Title: Protein composition of human cerebrospinal fluid after standard in-solution tryptic digestion

Human cerebrospinal fluid, the fluid that bathes the brain and spinal cord, was digested with trypsin in solution using the detergent RapiGest, after reduction and alkylation. The peptides were measured by label-free mass spectrometry. The study was designed to compare sample-preparation methods, so the repeated measurements come from the same starting material and show technical rather than biological variation.

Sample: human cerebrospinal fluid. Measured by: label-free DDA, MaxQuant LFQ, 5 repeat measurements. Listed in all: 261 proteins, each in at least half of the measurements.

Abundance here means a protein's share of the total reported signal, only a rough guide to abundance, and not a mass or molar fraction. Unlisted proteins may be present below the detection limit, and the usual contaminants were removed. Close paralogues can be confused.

1. ALB – Albumin	49%
2. PTGDS – Prostaglandin-H2 D-isomerase	7.5%
3. IGHG1 – Immunoglobulin gamma-1 heavy chain	4%
4. TF – Serotransferrin	4%
5. SERPINA1 – Alpha-1-antitrypsin	3.1%
6. CST3 – Cystatin-C	2.8%
7. CLU – Clusterin	1.9%
8. ORM1 – Alpha-1-acid glycoprotein 1	1.7%
9. IGHG2 – Immunoglobulin heavy constant gamma 2	1.5%
10. APOA1 – Apolipoprotein A-I	1.5%
11. HPX – Hemopexin	1.2%
12. B2M – Beta-2-microglobulin	1.2%
13. IGKC – Immunoglobulin kappa constant	1%
14. APOD – Apolipoprotein D	0.96%
15. APOE – Apolipoprotein E	0.88%
16. AGT – Angiotensinogen	0.77%
17. C3 – Complement C3	0.65%
18. SERPINA3 – Alpha-1-antichymotrypsin	0.61%
19. ORM2 – Alpha-1-acid glycoprotein 2	0.59%
20. GC – Vitamin D-binding protein	0.56%
21. IGHA1 – Immunoglobulin heavy constant alpha 1	0.47%
22. TTR – Transthyretin	0.44%
23. KLK6 – Kallikrein-6	0.41%
24. DKK3 – Dickkopf-related protein 3	0.4%
25. AHSG – Alpha-2-HS-glycoprotein	0.37%
26. IGHG3 – Immunoglobulin heavy constant gamma 3	0.36%
27. SPP1 – Osteopontin	0.36%
28. IGLC2/IGLC3 – Immunoglobulin lambda constant 2	0.35%
29. A2M – Alpha-2-macroglobulin	0.34%
30. APOA2 – Apolipoprotein A-II	0.34%
31. A1BG – Alpha-1B-glycoprotein	0.3%
32. SERPING1 – Plasma protease C1 inhibitor	0.29%
33. APOH – Beta-2-glycoprotein 1	0.27%
34. GSN – Gelsolin	0.27%
35. SERPINC1 – Antithrombin-III	0.24%
36. CP – Ceruloplasmin	0.24%
37. KNG1 – Kininogen-1	0.23%
38. SERPINF1 – Pigment epithelium-derived factor	0.23%
39. C4B – Complement C4-B	0.22%
40. CNDP1 – Beta-Ala-His dipeptidase	0.21%
41. CHGB – Secretogranin-1	0.19%
42. CFB – Complement factor B	0.19%
43. RNASE1 – Ribonuclease pancreatic	0.18%
44. FBLN1 – Fibulin-1	0.17%
45. EFEMP1 – EGF-containing fibulin-like extracellular matrix protein 1	0.16%
46. PSAP – Prosaposin	0.16%
47. FN1 – Fibronectin	0.13%
48. NPC2 – NPC intracellular cholesterol transporter 2	0.13%
49. FGG – Fibrinogen gamma chain	0.13%
50. HP – Haptoglobin	0.13%
51. CHGA – Chromogranin-A	0.12%
52. IGLL5/IGLC1 – Immunoglobulin lambda-1 light chain	0.11%
53. HRG – Histidine-rich glycoprotein	0.11%
54. CFH – Complement factor H	0.11%
55. ENPP2 – Autotaxin	0.1%
56. VTN – Vitronectin	0.1%
57. CD14 – Monocyte differentiation antigen CD14	0.1%
58. PLG – Plasminogen	0.098%
59. APOA4 – Apolipoprotein A-IV	0.097%
60. F2 – Prothrombin	0.097%
61. B4GAT1 – Beta-1,4-glucuronyltransferase 1	0.097%
62. PLTP – Phospholipid transfer protein	0.095%
63. IGFBP6 – Insulin-like growth factor-binding protein 6	0.094%
64. APLP1 – Amyloid beta precursor like protein 1	0.093%
65. FGB – Fibrinogen beta chain	0.092%
66. RBP4 – Retinol-binding protein 4	0.092%
67. SPARCL1 – SPARC-like protein 1	0.089%
68. GM2A – Ganglioside GM2 activator	0.084%
69. C7 – Complement component C7	0.082%
70. CD59 – CD59 glycoprotein	0.081%
71. AMBP – Protein AMBP	0.078%
72. AFM – Afamin	0.076%
73. CLEC3B – Tetranectin	0.075%
74. SOD1 – Superoxide dismutase [Cu-Zn]	0.075%
75. C1QC – Complement C1q subcomponent subunit C	0.075%
76. CHI3L1 – Chitinase-3-like protein 1	0.074%
77. C1S – Complement C1s subcomponent	0.073%
78. CD44 – CD44 antigen	0.072%
79. OGN – Mimecan	0.066%
80. IGFBP7 – Insulin-like growth factor-binding protein 7	0.065%
81. SERPINF2 – Alpha-2-antiplasmin	0.065%
82. SCG5 – Neuroendocrine protein 7B2	0.064%
83. IGHG4 – Immunoglobulin heavy constant gamma 4	0.064%
84. FGA – Fibrinogen alpha chain	0.06%
85. NCAM1 – Neural cell adhesion molecule 1	0.059%
86. CNTN1 – Contactin-1	0.058%
87. CPE – Carboxypeptidase E	0.057%
88. APP – Amyloid-beta precursor protein	0.055%
89. FCGBP – IgGFc-binding protein	0.055%
90. LRG1 – Leucine-rich alpha-2-glycoprotein	0.055%
91. LGALS3BP – Galectin-3-binding protein	0.054%
92. C1QB – Complement C1q subcomponent subunit B	0.052%
93. IGF2 – Insulin-like growth factor 2	0.051%
94. ITIH2 – Inter-alpha-trypsin inhibitor heavy chain H2	0.051%
95. DAG1 – Dystroglycan 1	0.05%
96. SERPINA6 – Corticosteroid-binding globulin	0.05%
97. PEBP1 – Phosphatidylethanolamine-binding protein 1	0.05%
98. CLSTN1 – Calsyntenin-1	0.049%
99. C4A – Complement C4-A	0.049%
100. C9 – Complement component C9	0.048%
101. PIK3IP1 – Phosphoinositide-3-kinase-interacting protein 1	0.047%
102. CHL1 – Neural cell adhesion molecule L1-like protein	0.046%
103. AZGP1 – Zinc-alpha-2-glycoprotein	0.046%
104. PTPRZ1 – Receptor-type tyrosine-protein phosphatase zeta	0.046%
105. LSAMP – Limbic system-associated membrane protein	0.045%
106. IGHV4-39/IGHV4-38-2/IGHV4-30-4/… – Immunoglobulin heavy variable 4-39	0.045%
107. NRCAM – Neuronal cell adhesion molecule	0.045%
108. IGHA2 – Immunoglobulin alpha-2 heavy chain	0.044%
109. CFI – Complement factor I	0.044%
110. IGFBP2 – Insulin-like growth factor-binding protein 2	0.043%
111. SOD3 – Extracellular superoxide dismutase [Cu-Zn]	0.043%, detected in 4 of 5
112. C1R – Complement C1r subcomponent	0.041%
113. NTM – Neurotrimin	0.041%
114. THY1 – Thy-1 membrane glycoprotein	0.04%
115. CNTN2 – Contactin-2	0.04%
116. LUM – Lumican	0.039%
117. PCOLCE – Procollagen C-endopeptidase enhancer 1	0.038%
118. BCAN – Brevican core protein	0.038%
119. NELL2 – Protein kinase C-binding protein NELL2	0.037%
120. SERPIND1 – Heparin cofactor 2	0.037%
121. PCSK1N – ProSAAS	0.036%
122. SCG3 – Secretogranin-3	0.036%
123. APOC3 – Apolipoprotein C-III	0.036%
124. ITIH4 – Inter-alpha-trypsin inhibitor heavy chain H4	0.035%
125. PROS1 – Vitamin K-dependent protein S	0.033%
126. ITIH1 – Inter-alpha-trypsin inhibitor heavy chain H1	0.032%
127. TIMP1 – Metalloproteinase inhibitor 1	0.032%
128. PRNP – Major prion protein	0.032%
129. FAM3C – Protein FAM3C	0.032%
130. PGLYRP2 – N-acetylmuramoyl-L-alanine amidase	0.031%
131. NEGR1 – Neuronal growth regulator 1	0.03%
132. CSF1R – Macrophage colony-stimulating factor 1 receptor	0.03%
133. BTD – Biotinidase	0.03%
134. PLXDC2 – Plexin domain-containing protein 2	0.03%
135. P0DOX7 – Immunoglobulin kappa light chain	0.029%
136. IGKV4-1 – Immunoglobulin kappa variable 4-1	0.029%, detected in 4 of 5
137. C1QA – Complement C1q subcomponent subunit A	0.029%
138. CTSD – Cathepsin D	0.028%
139. OMG – Oligodendrocyte-myelin glycoprotein	0.027%
140. PEBP4 – Phosphatidylethanolamine-binding protein 4	0.026%
141. CUTA – Protein CutA	0.026%
142. CDH2 – Cadherin-2	0.025%
143. PKM – Pyruvate kinase PKM	0.024%
144. CADM3 – Cell adhesion molecule 3	0.024%
145. SIRPA/SIRPB1 – Tyrosine-protein phosphatase non-receptor type substrate 1	0.024%
146. TIMP2 – Metalloproteinase inhibitor 2	0.022%
147. LCAT – Phosphatidylcholine-sterol acyltransferase	0.022%
148. C6 – Complement component C6	0.022%
149. CRTAC1 – Cartilage acidic protein 1	0.022%
150. IGSF8 – Immunoglobulin superfamily member 8	0.022%
151. UBA52/RPS27A/UBB/… – Ubiquitin-ribosomal protein eL40 fusion protein	0.022%
152. SERPINA4 – Kallistatin	0.021%
153. VGF – Neurosecretory protein VGF	0.021%
154. COL6A1 – Collagen alpha-1(VI) chain	0.021%
155. HBB – Hemoglobin subunit beta	0.02%
156. ECM1 – Extracellular matrix protein 1	0.02%
157. MFAP4 – Microfibril-associated glycoprotein 4	0.02%
158. RNASET2 – Ribonuclease T2	0.02%
159. CADM4 – Cell adhesion molecule 4	0.02%, detected in 4 of 5
160. SCG2 – Secretogranin-2	0.02%
161. NCAM2 – Neural cell adhesion molecule 2	0.02%
162. NPTX1 – Neuronal pentraxin-1	0.019%
163. C5 – Complement C5	0.019%
164. NPTXR – Neuronal pentraxin receptor	0.019%, detected in 4 of 5
165. SAA4 – Serum amyloid A-4 protein	0.019%
166. LAMP2 – Lysosome-associated membrane glycoprotein 2	0.018%
167. ACTG1/ACTB/POTEE – Actin, cytoplasmic 2	0.018%
168. C2 – Complement C2	0.016%
169. F12 – Coagulation factor XII	0.016%
170. SPARC – SPARC	0.015%
171. CFD – Complement factor D	0.015%
172. OPCML – Opioid-binding protein/cell adhesion molecule	0.015%, detected in 4 of 5
173. ATP6AP1 – V-type proton ATPase subunit S1	0.015%
174. PON1 – Serum paraoxonase/arylesterase 1	0.015%
175. LMAN2 – Vesicular integral-membrane protein VIP36	0.014%
176. PAM – Peptidyl-glycine alpha-amidating monooxygenase	0.014%
177. MMP2 – 72 kDa type IV collagenase	0.014%
178. CFHR1 – Complement factor H-related protein 1	0.013%
179. HBA1 – Hemoglobin subunit alpha	0.013%, detected in 4 of 5
180. SHISA5 – Protein shisa-5	0.013%, detected in 4 of 5
181. MCAM – Cell surface glycoprotein MUC18	0.013%
182. IGHM – Immunoglobulin heavy constant mu	0.013%
183. ENDOD1 – Endonuclease domain-containing 1 protein	0.013%
184. RNASE4 – Ribonuclease 4	0.012%
185. CALR – Calreticulin	0.012%
186. VSTM2A – V-set and transmembrane domain-containing protein 2A	0.012%
187. NRXN3 – Neurexin-3	0.012%
188. ALCAM – CD166 antigen	0.012%
189. C8A – Complement component C8 alpha chain	0.012%, detected in 4 of 5
190. CDH13 – Cadherin-13	0.012%, detected in 4 of 5
191. HSPG2 – Basement membrane-specific heparan sulfate proteoglycan core protein	0.012%
192. EPHA4 – Ephrin type-A receptor 4	0.011%
193. AXL – Tyrosine-protein kinase receptor UFO	0.011%, detected in 4 of 5
194. C8G – Complement component C8 gamma chain	0.011%
195. NCAN – Neurocan core protein	0.011%
196. RELN – Reelin	0.011%
197. LDHB – L-lactate dehydrogenase B chain	0.011%, detected in 4 of 5
198. NEO1 – Neogenin	0.011%
199. SERPINA5 – Plasma serine protease inhibitor	0.011%
200. SERPINA7 – Thyroxine-binding globulin	0.01%
201. ART3 – Ecto-ADP-ribosyltransferase 3	0.01%, detected in 4 of 5
202. FGFR1 – Fibroblast growth factor receptor 1	0.0099%
203. TGFBI – Transforming growth factor-beta-induced protein ig-h3	0.0097%
204. TCN2 – Transcobalamin-2	0.0096%
205. SELENOP – Selenoprotein P	0.0093%
206. ISLR – Immunoglobulin superfamily containing leucine-rich repeat protein	0.0093%
207. OMD – Osteomodulin	0.0093%, detected in 3 of 5
208. C16orf89 – UPF0764 protein C16orf89	0.009%
209. CPB2 – Carboxypeptidase B2	0.0089%
210. FGFR2 – Fibroblast growth factor receptor 2	0.0087%, detected in 3 of 5
211. LYVE1 – Lymphatic vessel endothelial hyaluronic acid receptor 1	0.0085%, detected in 4 of 5
212. APLP2 – Amyloid beta precursor like protein 2	0.0084%
213. NRXN2 – Neurexin-2	0.0083%
214. ALDOC – Fructose-bisphosphate aldolase C	0.0083%
215. SPOCK1 – Testican-1	0.0083%, detected in 3 of 5
216. SEMA7A – Semaphorin-7A	0.008%
217. CTSZ – Cathepsin Z	0.0079%
218. NFASC – Neurofascin	0.0074%
219. MEGF8 – Multiple epidermal growth factor-like domains protein 8	0.0073%
220. VCAN – Versican core protein	0.0071%
221. PTPRS – Receptor-type tyrosine-protein phosphatase S	0.007%
222. CTSB – Cathepsin B	0.0069%
223. F5 – Coagulation factor V	0.0068%, detected in 4 of 5
224. GAPDH – Glyceraldehyde-3-phosphate dehydrogenase	0.0064%
225. HABP2 – Factor VII-activating protease	0.0063%
226. TPI1 – Triosephosphate isomerase	0.0062%
227. DCN – Decorin	0.0061%
228. MASP1 – Mannan-binding lectin serine protease 1	0.0061%
229. FUCA2 – Plasma alpha-L-fucosidase	0.0061%, detected in 4 of 5
230. WFIKKN2 – WAP, Kazal, immunoglobulin, Kunitz and NTR domain-containing protein 2	0.0059%
231. SEZ6L – Seizure 6-like protein	0.0059%, detected in 4 of 5
232. IGFALS – Insulin-like growth factor-binding protein complex acid labile subunit	0.0058%
233. SERPINI1 – Neuroserpin	0.0057%
234. TNFRSF21 – Tumor necrosis factor receptor superfamily member 21	0.0057%, detected in 4 of 5
235. COL18A1 – Collagen alpha-1(XVIII) chain	0.0057%, detected in 4 of 5
236. CNTFR – Ciliary neurotrophic factor receptor subunit alpha	0.0054%
237. VASN – Vasorin	0.0053%
238. RNASE6 – Ribonuclease K6	0.0053%, detected in 3 of 5
239. COLEC12 – Collectin-12	0.0052%, detected in 4 of 5
240. PRCP – Lysosomal Pro-X carboxypeptidase	0.0049%
241. POMGNT1 – Protein O-linked-mannose beta-1,2-N-acetylglucosaminyltransferase 1	0.0047%
242. DNER – Delta and Notch-like epidermal growth factor-related receptor	0.0043%, detected in 3 of 5
243. LRRC4B – Leucine-rich repeat-containing protein 4B	0.0042%, detected in 3 of 5
244. GOT1 – Aspartate aminotransferase, cytoplasmic	0.0042%
245. MDH1 – Malate dehydrogenase, cytoplasmic	0.0041%, detected in 3 of 5
246. ECM2 – Extracellular matrix protein 2	0.004%, detected in 3 of 5
247. CNTNAP4 – Contactin-associated protein-like 4	0.004%, detected in 4 of 5
248. BPNT2 – Golgi-resident adenosine 3',5'-bisphosphate 3'-phosphatase	0.0039%
249. LTBP4 – Latent-transforming growth factor beta-binding protein 4	0.0034%
250. CADM2 – Cell adhesion molecule 2	0.0031%, detected in 3 of 5
251. HEXA – Beta-hexosaminidase subunit alpha	0.0031%
252. PRG4 – Proteoglycan 4	0.0029%, detected in 3 of 5
253. CACNA2D1 – Voltage-dependent calcium channel subunit alpha-2/delta-1	0.0028%, detected in 3 of 5
254. ENO2 – Gamma-enolase	0.0028%
255. SHBG – Sex hormone-binding globulin	0.0024%
256. ADAM22 – Disintegrin and metalloproteinase domain-containing protein 22	0.0023%, detected in 3 of 5
257. SAA1/SAA2 – Serum amyloid A-1 protein	0.0023%, detected in 3 of 5
258. CPQ – Carboxypeptidase Q	0.0023%, detected in 4 of 5
259. LRP1 – Prolow-density lipoprotein receptor-related protein 1	0.0022%
260. CDH4 – Cadherin-4	0.0018%, detected in 3 of 5
261. YWHAE – 14-3-3 protein epsilon	0.0011%, detected in 3 of 5

Albumin dominates, followed by prostaglandin-H2 D-isomerase (beta-trace protein), immunoglobulins, transferrin and alpha-1-antitrypsin, which is the usual make-up of CSF: mostly proteins filtered from blood, plus some made within the nervous system. Cystatin C, transthyretin from the choroid plexus, and neural secreted proteins such as chromogranins, secretogranin-1 and contactin-2 reflect the brain-derived share. Hemoglobin is present only at a trace level, consistent with little blood contamination. The values are each protein's share of the total measured intensity, not absolute amounts.